**NCU01501 peptidyl-tRNA hydrolase in Neurospora crassa**

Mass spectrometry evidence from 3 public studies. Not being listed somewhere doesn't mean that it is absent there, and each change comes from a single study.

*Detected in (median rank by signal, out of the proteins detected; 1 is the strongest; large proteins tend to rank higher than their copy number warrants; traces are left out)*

  cultured cells; rank 1300 of 3200 (2 studies, 1100 to 1500)
  mycelium; rank 1700 of 3600 (1 study)
  conidia; rank 1900 of 3600 (1 study)